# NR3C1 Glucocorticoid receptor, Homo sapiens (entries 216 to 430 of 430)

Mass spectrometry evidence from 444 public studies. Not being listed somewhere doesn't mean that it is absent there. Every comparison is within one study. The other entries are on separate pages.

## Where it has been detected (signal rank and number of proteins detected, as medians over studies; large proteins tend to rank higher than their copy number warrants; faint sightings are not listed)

* IMR-90 cells: no. 4300 of 7500 (1 study)
* iPSC-derived astrocytes (Homo sapiens with JC polyomavirus): no. 4300 of 7600 (1 study)
* MD55A3 cells: no. 4300 of 7700 (1 study)
* LPS141 cells: no. 4100 of 6600 (1 study)
* EOL-1 cells: no. 3800 of 5900 (1 study)
* NCI-H660 cells: no. 4800 of 9500 (1 study)
* Caco-2 cells (Homo sapiens with Severe acute respiratory syndrome coronavirus 2): no. 4000 of 6300 (2 studies, 2800 to 5100)
* blastocyst: no. 3800 of 5800 (1 study)
* peripheral blood AML blasts: no. 3700 of 5500 (1 study)
* placenta barrier model: no. 4300 of 7200 (1 study)
* K029A cells: no. 4100 of 6600 (1 study)
* hESC-derived organoids: no. 4300 of 7200 (1 study)
* OCI-AML5 cells: no. 3900 of 5900 (1 study)
* iPSC-derived cardiomyocytes: no. 4100 of 6500 (1 study)
* HEK293 Flp-In cells: no. 4700 of 8400 (1 study)
* HFFF-TERT fibroblasts (Homo sapiens with human cytomegalovirus): no. 3900 of 5800 (1 study)
* luminal progenitor cells: no. 3900 of 5800 (1 study)
* osteoblasts: no. 4300 of 7100 (1 study)
* glioma stem cells: no. 4700 of 8500 (2 studies, 3600 to 5800)
* NCI-H2030 cells: no. 4100 of 6500 (2 studies, 3400 to 4800)
* MOLM-13 cells: no. 4500 of 7600 (2 studies, 3600 to 5500)
* SK-MEL-2 cells: no. 4300 of 6600 (1 study)
* H1299 cells: no. 4600 of 7500 (2 studies, 4000 to 5200)
* 293T cells (Homo sapiens with Severe acute respiratory syndrome coronavirus 2): no. 4600 of 7600 (1 study)
* bone marrow mesenchymal stem cells: no. 4500 of 7100 (1 study)
* SaOS-2 cells: no. 4500 of 7000 (1 study)
* MOLT-4 cells: no. 4200 of 6100 (1 study)
* hepatic stellate cells: no. 4300 of 6400 (1 study)
* PC-3 cells: no. 4700 of 7500 (5 studies, 1700 to 6100)
* pancreatic neuroendocrine neoplasm: no. 4500 of 7000 (1 study)
* 293T cells: no. 4700 of 7600 (1 study)
* CD8+ CAR-T cells: no. 4400 of 6400 (1 study)
* BT-20 cells: no. 4900 of 8100 (1 study)
* Huh7 cells (Homo sapiens with Severe acute respiratory syndrome coronavirus 2): no. 4800 of 7600 (1 study)
* T-REx-293 cells: no. 5200 of 8900 (1 study)
* HEK293T cells: no. 4800 of 7500 (12 studies, middle half 3900 to 5200)
* JHOC-5 cells: no. 4600 of 6900 (2 studies, 3500 to 5700)
* exocrine pancreas: no. 4600 of 6700 (1 study)
* T47D cells: no. 4600 of 6900 (1 study)
* LS180 cells: no. 5800 of 11000 (1 study)
* organotypic epidermis: no. 4600 of 6700 (1 study)
* HCT116 cells: no. 5700 of 9900 (2 studies, 4700 to 6700)
* retinal pigment epithelium: no. 4900 of 7100 (1 study)
* urothelial cells: no. 5000 of 7500 (1 study)
* MEL202 R625G-DEG cells: no. 5200 of 7900 (1 study)
* renal proximal tubular epithelial cells: no. 5100 of 7500 (1 study)
* urothelial cells (Homo sapiens with BK polyomavirus): no. 5100 of 7500 (1 study)
* renal proximal tubular epithelial cells (Homo sapiens with BK polyomavirus): no. 5200 of 7500 (1 study)
* cholangiocytes: no. 5200 of 7500 (1 study)
* ovarian tumor: no. 5400 of 8100 (2 studies, 4700 to 6200)
* embryoid bodies: no. 6400 of 9500 (1 study)
* induced pluripotent stem cells: no. 6500 of 9600 (1 study)

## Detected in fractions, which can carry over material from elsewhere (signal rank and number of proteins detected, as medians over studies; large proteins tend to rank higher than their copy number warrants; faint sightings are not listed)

* fibroblasts, cytosol (Homo sapiens with Murine respirovirus): no. 1200 of 5900 (1 study)
* fibroblasts, cytosol: no. 1200 of 6100 (1 study)

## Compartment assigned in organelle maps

* cytosol: U2OS cells, HEK293 cells, SGBS adipocytes, SGBS preadipocytes, A549 cells
* cytosol, including cytoskeleton: HCC827 cells, U251 cells

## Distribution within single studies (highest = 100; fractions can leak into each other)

* thyroid cancer cells 100, kidney cancer cell lines 85, pleura cancer cell lines 80, haematopoietic and lymphoid cancer cell lines 74, down to large intestine cancer cell lines 15
* HCC1187 cells 100, BT-549 cells 90, HCC1937 cells 57, SK-BR-3 cells 41, down to MCF7 cells 26
* MDA-MB-157 cells 100, SUM149PT cells 82, BT-20 cells 77, HCC38 cells 75, down to CAL-51 cells 21
* BT-549 cells 100, MDA-MB-231 cells 70, MDA-MB-453 cells 62, HCC1937 cells 45, down to HCC2157 cells 29
* Kupffer cells 100, hepatic stellate cells 35, hepatocytes 18, liver sinusoidal endothelial cells 4
* foreskin fibroblasts 100, induced pluripotent stem cells 12, embryoid bodies 9
* foreskin fibroblasts 100, embryonic stem cells 55, embryoid bodies 39
* foreskin fibroblasts 100, embryonic stem cells 36, embryoid bodies 36
* A-498 cells 100, Caki-1 cells 54, Caki-2 cells 26
* BEL-1 cells cell surface 100, TOM-1 cells cell surface 88, BV-173 cells cell surface 56, SEM cells cell surface 32, down to EBV B lymphoblastoid cells cell surface 7
* RS4;11 cells 100, MV4-11 cells 58, SD-1 cells 39, ML-2 cells 34, down to UT-7 cells 2
* ALL-PO cells 100, TMD5 cells 67, NALL-1 cells 59, SUP-B15 cells 58, down to NALM-16 cells 11
* TT cells 100, COR-L24 cells 89, SU.86.86 cells 6, KYSE-270 cells 5
* CAL-33 cells 100, SK-N-AS cells 43, Jurkat cells 29, HEK293T cells 21
* stromal vascular fraction 100, white adipose tissue 57, adipocytes 27
* RPE1 cells 100, U2OS cells 53, HEK293T cells 29, HCT116 cells 14
* SNU-387 cells 100, HLE cells 90, HLF cells 48, PH5CH hepatocytes 45, down to HuH-6 cells 1
* NCI-H1975 cells 100, BLM cells 91, LPS141 cells 67, SK-MEL-147 cells 65, down to Jurkat cells 15
* MIA PaCa-2 cells 100, SW1990 cells 60, Panc 10.05 cells 57, AsPC-1 cells 45, down to PANC-1 cells 36
* SNU-387 cells 100, HLE cells 91, PH5CM-LTb1 cells 87, PH5CH-LTm cells 74, down to Huh-6 cells 1

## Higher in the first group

* PRDX6 knockdown vs control siRNA, both with 4 Gy ionizing radiation, in human A549 lung carcinoma cells: 1.7-fold (n=3)
* TGS1 knockdown vs control shRNA, in human acute myeloid leukaemia cells: 2-fold (n=3)
* 24 h after induction vs uninduced, both DMSO vehicle, in chromatin fraction of human BLaER1 cells: 2.1-fold (n=3)
* ML-792 (SUMOi) vs DMSO, 24 h after induction, in chromatin fraction of human BLaER1 cells: 2.3-fold (n=3)
* BT-549 triple-negative breast cancer cells vs non-tumorigenic MCF-10A cells, in human BT-549 breast cancer cells vs human MCF-10A breast epithelial cells: 12-fold (n=9)
* orthochromatic stage vs polychromatophilic stage, in FACS-sorted erythroid cells from in vitro differentiation of human CD34+ hematopoietic stem and progenitor cells: 1.6-fold (n=4)
* TGFB1 (10 ng/mL, 48 h) vs untreated, in human HCCLM3 hepatocellular carcinoma cells: 1.8-fold (n=3)
* non-peripartum cardiomyopathy vs healthy donors, in left ventricular myocardium of adult women: 1.4-fold (n=4)
* MRPS31 knockout vs wild type, in human HEK293 cells: 2-fold (n=4)
* ATP5MG-tFT expression vs no fusion protein, in human HEK293 Flp-In T-REx cells: quantified only in ATP5MG-tFT (n=4)
* MG132 (from 2 h after infection) vs no MG132, in vaccinia virus infection at 12 h, in human HFFF-TERT fibroblasts: 1.8-fold (n=3)
* PHD2 and GSTP1 double knockout vs control, in human HT29 colorectal cancer cells: 1.6-fold (n=3)
* passage 0 vs day 17 of differentiation, in human induced pluripotent stem cells differentiated into keratinocytes in culture: 1.6-fold (n=5)
* apical-out suspension culture vs Matrigel culture, both in differentiation medium for 6 days, in human jejunal enteroids derived from adult stem cells: 3.6-fold (n=4)
* chronic BRAF-inhibitor resistant vs parental, both DMSO-treated, in human K029A melanoma cells: 1.5-fold (n=3)
* differentiation day 1 (24 h) vs proliferating myoblasts (day -1), in immortalized human KM155C25 skeletal muscle satellite cells: 1.4-fold (n=3)
* differentiation day 2 (48 h) vs proliferating myoblasts (day -1), in immortalized human KM155C25 skeletal muscle satellite cells: 1.6-fold (n=3)
* differentiation day 3 (72 h) vs proliferating myoblasts (day -1), in immortalized human KM155C25 skeletal muscle satellite cells: 1.5-fold (n=3)
* differentiation day 4 (96 h) vs proliferating myoblasts (day -1), in immortalized human KM155C25 skeletal muscle satellite cells: 1.6-fold (n=3)
* hepatocellular carcinoma tumor vs adjacent non-tumor tissue, in liver tissue from patients with hepatocellular carcinoma: 1.9-fold (n=124)
* STARD7 shRNA knockdown vs control shRNA, in human MCF7 breast cancer cells: 2-fold (n=3)
* long-term estrogen-deprived (LTED) vs parental, both serum-starved and unstimulated, in human MCF7 breast cancer cells: 1.5-fold (n=3)
* long-term estrogen-deprived (LTED) cells in their own estrogen-free medium vs parental cells in normal medium, in human MCF7 breast cancer cells: 1.8-fold (n=3)
* long-term estrogen deprivation vs parental regular medium, in human MCF7 breast cancer cells: 2.6-fold (n=3)
* MDA-MB-231 triple-negative breast cancer cells vs non-tumorigenic MCF-10A cells, in human MDA-MB-231 breast cancer cells vs human MCF-10A breast epithelial cells: 6.4-fold (n=9)
* sotorasib (3 days) vs DMSO, in human pancreatic ductal adenocarcinoma cells: 1.5-fold (n=3)
* 500 nM brequinar (7 days) vs DMSO, in human PaTu-8902 pancreatic cancer cells: 1.5-fold (n=3)
* 5 uM brequinar (7 days) vs DMSO, in human PaTu-8902 pancreatic cancer cells: 2.5-fold (n=3)
* day 3 vs day 0 of neuronal induction, 2D culture, in human ReNcell neural stem cells differentiated into neurons: 1.3-fold (n=2)
* day 8 vs day 0 of neuronal induction, 2D culture, in human ReNcell neural stem cells differentiated into neurons: 1.4-fold (n=2)
* 40 nM bis-HTE-dd-cGAMP for 18 h vs untreated, in human THP-1 monocytic cells: 2.7-fold (n=4)
* prostratin vs untreated, in human U1 promonocytic cells latently infected with HIV-1: 1.4-fold (n=3)
* etoposide-resistant WERI-ETOR vs parental WERI-RB1, in human WERI-RB1 retinoblastoma cells: quantified only in WERI-ETOR (n=5)

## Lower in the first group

* 22Rv1 prostate cancer cells vs benign RWPE-1 cells, both in MEM, in human 22Rv1 prostate cancer cells vs human RWPE-1 benign prostate epithelial cells: 3.3-fold (n=3)
* actinomycin D + nutlin-3a vs untreated, in human A549 lung carcinoma cells (lysate): 3.5-fold (n=3)
* dexamethasone (1 µM, 48 h) vs untreated, in human A549 lung adenocarcinoma cells: 3.2-fold (n=4)
* EBV infection (2 days) vs uninfected, in primary B cells isolated from human peripheral blood and cultured: 1.6-fold (n=3)
* EBV infection (4 days) vs uninfected, in primary B cells isolated from human peripheral blood and cultured: 2.5-fold (n=3)
* EBV infection (7 days) vs uninfected, in primary B cells isolated from human peripheral blood and cultured: 2.1-fold (n=3)
* EBV infection (14 days) vs uninfected, in primary B cells isolated from human peripheral blood and cultured: 1.8-fold (n=3)
* EBV infection (28 days) vs uninfected, in primary B cells isolated from human peripheral blood and cultured: 1.6-fold (n=3)
* conversion into adipocyte-like cells vs non-converted fibroblasts, in normal human dermal fibroblasts cultured in vitro: 5.6-fold (n=6)
* embryoid bodies vs iPSCs, in embryoid bodies differentiated from human hi12 iPSCs vs human hi12 induced pluripotent stem cells: 1.3-fold (n=3)
* embryoid body differentiation vs undifferentiated stem cells, in embryoid bodies differentiated from human H9 embryonic stem cells vs human H9 embryonic stem cells: 1.4-fold (n=3)
* 5 µM FRB44 vs untreated, in patient-derived GNS166 glioma stem cells cultured as adherent neural stem cell cultures: 1.6-fold (n=4)
* 5 µM FRB56 vs untreated, in patient-derived GNS166 glioma stem cells cultured as adherent neural stem cell cultures: 2-fold (n=4)
* MG132 vs DMSO in complete medium, in human HEK293T cells: 1.6-fold (n=4)
* MLN4924 vs DMSO in complete medium, in human HEK293T cells: 1.5-fold (n=4)
* MG132 vs DMSO in cysteine-free medium, in human HEK293T cells: 1.8-fold (n=4)
* vaccinia virus 8 h vs 18 h mock, in human HFFF-TERT fibroblasts: 1.5-fold (n=3)
* vaccinia virus 12 h vs 18 h mock, in human HFFF-TERT fibroblasts: 1.9-fold (n=3)
* vaccinia virus 18 h vs 18 h mock, in human HFFF-TERT fibroblasts: 2.4-fold (n=3)
* narciclasine (24 h) vs DMSO, in human HMC3 microglial cells: 1.7-fold (n=3)
* ionizing radiation-induced senescence vs proliferating cells, in human hTERT RPE-1 retinal pigment epithelial cells: 1.9-fold (n=4)
* DMAG-17 (3 days) vs untreated, in proliferative early-passage human IMR90 lung fibroblasts: 4.6-fold (n=3)
* day 8 vs day 0 of neuronal differentiation, in H9 human embryonic stem cells differentiating into induced neurons by NGN2 induction: 1.6-fold (n=2)
* day 10 vs day 0 of neuronal differentiation, in H9 human embryonic stem cells differentiating into induced neurons by NGN2 induction: 1.3-fold (n=2)
* day 14 of neuronal induction vs undifferentiated iPSCs, in human iPSC-derived cells carrying doxycycline-inducible NGN2, cultured feeder-free: 3.5-fold (n=3)
* iPSC 201B7 vs parental dermal fibroblasts, in human induced pluripotent stem cells 201B7 vs human dermal fibroblasts HDF1388 in culture: 23-fold (n=3)
* day 7 of differentiation vs day 0 iPSCs, in human Ff-I01 iPSCs differentiated into hepatocyte-like cells in 2D culture: 1.4-fold (n=3)
* day 9 of differentiation vs day 0 iPSCs, in human Ff-I01 iPSCs differentiated into hepatocyte-like cells in 2D culture: 1.5-fold (n=3)
* day 11 of differentiation vs day 0 iPSCs, in human Ff-I01 iPSCs differentiated into hepatocyte-like cells in 2D culture: 1.7-fold (n=3)
* heat shock (0 h recovery) vs mock shock, in NP-40-soluble proteins of human K562 cells: 1.4-fold (n=3)
* M2a vs M1 polarization, both in 2D culture, in human macrophages cultured on type I collagen: 3.1-fold (n=2)
* FGF2 (24 h) vs control, in human MCF-7 breast cancer cells: 1.6-fold (n=3)
* tamoxifen-resistant (TAMR) vs parental, both serum-starved and unstimulated, in human MCF7 breast cancer cells: 2-fold (n=3)
* day 2 vs day 0 of adipogenic induction, no inhibitor, in human mesenchymal stem cells during induced adipogenic differentiation: 1.8-fold (n=3)
* dexamethasone vs solvent control, in human MM1.S multiple myeloma cells: 2.2-fold (n=4)
* dexamethasone plus spironolactone 10 µM vs solvent control, in human MM1.S multiple myeloma cells: 2.6-fold (n=4)
* IGF1 supplementation vs none, day 5 of differentiation, in primary human myotubes differentiated in culture from skeletal muscle myoblasts in serum-free medium: 1.9-fold (n=4)
* 5 uM brequinar (24 h) vs DMSO, in human PaTu-8988T pancreatic cancer cells: 1.4-fold (n=3)
* PC3 prostate cancer cells vs benign RWPE-1 cells, both in MEM, in human PC3 prostate cancer cells vs human RWPE-1 benign prostate epithelial cells: 2.5-fold (n=3)
* palbociclib 6 days vs 2 days, in human RPE1 cells arrested in G1 with palbociclib: 1.4-fold (n=3)
* palbociclib alone (enlarged) vs palbociclib plus Torin1 for 6 days, in human RPE1 cells arrested in G1 with palbociclib: 1.8-fold (n=3)
* enlarged cells vs contact-inhibited cells, both in palbociclib for 6 days, in human RPE1 cells arrested in G1 with palbociclib: 1.6-fold (n=3)
* 10 µM TBBPA vs DMSO (8 days), in in vitro differentiated human SGBS adipocytes: 1.5-fold (n=4)
* Semliki Forest virus infection vs mock, in human THP-1 cells: 1.6-fold (n=4)
* fibroid vs myometrium, in uterine fibroid tissue from women undergoing surgery vs uterine myometrium tissue from women undergoing surgery for uterine fibroids: 1.4-fold (n=39)

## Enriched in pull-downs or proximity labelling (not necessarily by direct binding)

* EZH2 pull-down vs IgG control, in anti-EZH2 pull-downs from human DIPG007 diffuse midline glioma cells vs anti-IgG control pull-downs from human DIPG007 diffuse midline glioma cells: 2.2-fold (n=3)
* BirA*-GR pull-down vs BirA* alone, both with dexamethasone, in BioID streptavidin pull-downs of BirA*-GR from human Flp-In T-REx 293 cells vs streptavidin pull-downs of BirA* control from human Flp-In T-REx 293 cells: 2800-fold (n=2)
* BirA*-GR pull-down vs BirA* alone, both vehicle-treated, in BioID streptavidin pull-downs of BirA*-GR from human Flp-In T-REx 293 cells vs streptavidin pull-downs of BirA* control from human Flp-In T-REx 293 cells: 4300-fold (n=2)
* anti-IGF2BP3 pull-down vs control IgG, DMSO vehicle, in anti-IGF2BP3 or control IgG immunoprecipitates from human HCT116 cells: quantified only in IGF2BP3 DMSO (n=3)
* anti-IGF2BP3 pull-down vs control IgG, tunicamycin, in anti-IGF2BP3 or control IgG immunoprecipitates from human HCT116 cells: quantified only in IGF2BP3 tunicamycin (n=3)
* anti-IGF2BP3 pull-down with RNase wash vs control IgG, DMSO vehicle, in anti-IGF2BP3 or control IgG immunoprecipitates from human HCT116 cells: quantified only in IGF2BP3 DMSO RNase (n=3)
* TurboID-SCAPER pull-down vs untagged cells, both with combretastatin A4, in streptavidin pull-downs of biotinylated proteins from human Flp-In T-REx HEK293 cells: 2.7-fold (n=2)
* Strep-tagged ubiquitin pull-down vs empty beads, in Strep-Tactin pull-downs from human HEK293T whole cell extract: 3-fold (n=3)
* TRMT112-BirA* pull-down vs BirA* alone, in BioID streptavidin pull-downs from human HEK293T cells: 2.5-fold (n=5)
* BioID2-LRRK2 pull-down vs BioID2 tag alone, in BioID2 streptavidin pull-downs from human HEK293T cells: 6.7-fold (n=9)
* FLAG-USP19 pull-down vs FLAG-MXRA8 pull-down, in anti-FLAG pull-downs from human HEK293T cells: 4.2-fold (n=4)
* WEL028 (1 µM, 48 h) probe pull-down vs DMSO vehicle, FES S700C knock-in, in WEL028 probe streptavidin pull-downs from human HL-60 cells differentiated towards macrophages with PMA (16 nM, 48 h): quantified only in S700C WEL028 (n=3)
* GFP-TSPN6 pull-down vs GFP alone, in anti-GFP pull-downs from human MCF-7 cells overexpressing GFP-tagged proteins vs anti-GFP pull-downs from human MCF-7 cells overexpressing GFP: 22-fold (n=4)
* Flag-UBL3 pull-down vs Flag empty vector, in anti-FLAG pull-downs from human MDA-MB-231 cells: quantified only in Flag-UBL3 (n=3)
* IFNAR2-TurboID vs Lyn11-GFP-TurboID, no IFN-α2, in streptavidin pull-downs of biotinylated proteins from human MRC-5/hTERT lung fibroblasts expressing TurboID fusions: quantified only in IFNAR2 0 min (n=3)
* IFNAR2-TurboID vs Lyn11-GFP-TurboID, both with IFN-α2 for 20 min, in streptavidin pull-downs of biotinylated proteins from human MRC-5/hTERT lung fibroblasts expressing TurboID fusions: quantified only in IFNAR2 20 min (n=3)
* IFNAR2-TurboID vs Lyn11-GFP-TurboID, both with IFN-α2 for 60 min, in streptavidin pull-downs of biotinylated proteins from human MRC-5/hTERT lung fibroblasts expressing TurboID fusions: quantified only in IFNAR2 60 min (n=3)
* anti-GR pull-down vs rabbit IgG pull-down, vehicle-treated cells, in chromatin RIME pull-downs from human NALM6 B-cell acute lymphoblastic leukemia cells: quantified only in GR vehicle (n=3)
* GFP-WDR34 wild type pull-down vs GFP alone, in GFP-Trap pull-downs from human RPE1 WDR34 knockout cells stably expressing GFP-tagged proteins: 2.2-fold (n=2)
* OB-b3 probe (1 µM) vs null probe (20 µM), in biotin-azide Neutravidin pull-downs of photo-crosslinked probe-labelled proteins from human SJSA-1 cells: 3.1-fold (n=4)
* OP-1 probe (10 µM) vs null probe (20 µM), in biotin-azide Neutravidin pull-downs of photo-crosslinked probe-labelled proteins from human SJSA-1 cells: 3-fold (n=4)
* PP-2 probe (5 µM) vs null probe (20 µM), in biotin-azide Neutravidin pull-downs of photo-crosslinked probe-labelled proteins from human SJSA-1 cells: 4.2-fold (n=4)

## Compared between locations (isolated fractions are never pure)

* primary adipocytes vs stromal vascular fraction, in Homo sapiens: 3.7-fold lower (n=7)
* nucleus vs cytosol, resting cells, in Homo sapiens CD4+ T cells: 2.9-fold lower (n=3)
* membrane/organelle fraction vs cytosol, resting cells, in Homo sapiens CD4+ T cells: 1.7-fold lower (n=3)
* cultured fibroblasts vs cultured keratinocytes, in Homo sapiens: 2.7-fold higher (n=5)
* FOXJ1-positive vs FOXJ1-negative epithelium, in laser-microdissected epithelial cells from human fallopian tube lesions and high-grade serous carcinoma: 1.6-fold higher (n=25)
* fibroblastic foci vs IPF alveoli, in laser-capture microdissected formalin-fixed lung tissue from humans: 12-fold lower (n=12)
* fibroblasts vs iPSCs, in Homo sapiens: 7.6-fold higher (n=3)
* foreskin fibroblasts vs H9 embryonic stem cells, in Homo sapiens: 1.8-fold higher (n=3)
* foreskin fibroblasts vs HS980 embryonic stem cells, in Homo sapiens: 2.8-fold higher (n=3)
* HepG2 cells vs PH5CH hepatocytes, in Homo sapiens: 3.4-fold lower (n=3)
* KURAMOCHI vs CAOV3 cells, in Homo sapiens: 3.1-fold lower (n=6)
* CD44-negative GLAST-negative oligodendrocyte-like cells vs CD44-positive GLAST-positive astrocyte-like cells, in sorted cells of the IDH1-mutant astrocytoma-derived line LGG275 after growth factor withdrawal: 1.6-fold lower (n=3)
* whole adipose tissue vs stromal vascular fraction, in Homo sapiens: 1.7-fold lower (n=7)

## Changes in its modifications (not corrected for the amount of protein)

* S134 phosphorylation (P04150): 30 min anti-IgM stimulation vs unstimulated, both with DMSO solvent, in human BL-2 Burkitt lymphoma cells: 1.6-fold higher (n=2)
* S134 phosphorylation (P04150): 10% serum (10 min) vs untreated, in human cardiac myocytes (HCM) in culture: 140-fold higher (n=4)
* S134 phosphorylation (P04150): 10% serum (10 min) vs untreated, in human HaCaT cells: 97-fold higher (n=4)
* S134 phosphorylation (P04150): 10% serum (10 min) vs untreated, in human ML-1 cells: 57-fold higher (n=4)
* S134 phosphorylation (P04150): cisplatin for 24 h vs untreated, V5 control cells, in human OVCAR5 ovarian cancer cells: 1.9-fold higher (n=4)
* S134 phosphorylation (P04150): vvDD-IL2 vaccinia virus infection vs mock, in human PANC-1 pancreatic carcinoma cells: 2.4-fold higher (n=4)
* S134 phosphorylation (P04150): USP7 inhibitor (2 h) vs untreated, in human retinal pigment epithelial cells: 2.1-fold higher (n=3)
* S134 phosphorylation (P04150): USP7 inhibitor (4 h) vs untreated, in human retinal pigment epithelial cells: 1.9-fold higher (n=2)
* S134 phosphorylation (P04150): okadaic acid vs untreated, in human retinal pigment epithelial cells: 2.3-fold higher (n=3)
* S134 phosphorylation (P04150): SCF (8 min) vs untreated, in human skin-derived mast cells cultured from skin: 6.1-fold higher (n=3)
* S134 phosphorylation (P04150): SCF (30 min) vs untreated, in human skin-derived mast cells cultured from skin: 5.3-fold higher (n=3)
* S134 phosphorylation (P04150): SCF (8 min) vs untreated, in human skin-derived mast cells cultured from foreskin tissue: 6.1-fold higher (n=3)
* S134 phosphorylation (P04150): SCF (30 min) vs untreated, in human skin-derived mast cells cultured from foreskin tissue: 5.3-fold higher (n=3)
* S203 phosphorylation (P04150): cisplatin for 24 h vs untreated, V5 control cells, in human OVCAR5 ovarian cancer cells: 2.4-fold lower (n=4)
* S203 phosphorylation (P04150): cisplatin for 24 h vs untreated, V5-CT45 cells, in human OVCAR5 ovarian cancer cells: 2.5-fold lower (n=4)
* S226 phosphorylation (P04150): differentiated adipocytes (solvent) vs preadipocytes, in differentiated human SGBS adipocytes at day 12 vs human SGBS preadipocytes: 2.5-fold higher (n=4)
* S241 phosphorylation (P04150): 2 µM rosiglitazone vs solvent control, in differentiated human SGBS adipocytes at day 12: 1.6-fold lower (n=4)
* S241 phosphorylation (P04150): differentiated adipocytes (solvent) vs preadipocytes, in differentiated human SGBS adipocytes at day 12 vs human SGBS preadipocytes: quantified only in solvent (n=4)
* S267 phosphorylation (P04150): 10% serum (10 min) vs untreated, in human cardiac myocytes (HCM) in culture: 18-fold higher (n=4)
* S267 phosphorylation (P04150): 10 µM ALGERNON (72 h) vs untreated, in human U251 glioblastoma cells: 1.8-fold higher (n=4)
* S45 phosphorylation (P04150): 30 min anti-IgM stimulation vs unstimulated, both with DMSO solvent, in human BL-2 Burkitt lymphoma cells: 1.8-fold lower (n=2)
* S45 phosphorylation (P04150): 10% serum (10 min) vs untreated, in human MIA PaCa-2 cells: 21-fold lower (n=4)
* S508 phosphorylation (P04150): 10% serum (10 min) vs untreated, in human cardiac myocytes (HCM) in culture: 1.6-fold lower (n=4)
* S69 phosphorylation (P04150): 10% serum (10 min) vs untreated, in human cardiac myocytes (HCM) in culture: 2.2-fold lower (n=4)
* S69 phosphorylation (P04150): 10% serum (10 min) vs untreated, in human ML-1 cells: 2-fold lower (n=4)
* T8 phosphorylation (P04150): DYRK1B-SFB overexpression (doxycycline, 36 h) vs DYRK1B control line, in human RPE1 epithelial cells: 1.6-fold lower (n=2)